Title: Glycine max GLYMA_13G169500, Peptidylprolyl isomerase

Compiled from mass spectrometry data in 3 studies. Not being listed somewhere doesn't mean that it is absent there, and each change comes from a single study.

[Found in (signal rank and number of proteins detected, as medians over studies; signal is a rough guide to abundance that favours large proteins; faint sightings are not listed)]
• leaf  rank 310 of 4000 (2 studies, 200 to 420)
• leaf (Glycine max with Tetranychus urticae)  rank 290 of 840 (1 study)
• root  rank 3300 of 5500 (1 study)

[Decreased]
• roots including hypocotyl of 4-day-old soybean seedlings, cultivar Enrei | flooding (2 days) vs non-flooded, in wild type | 1.6× (n=3)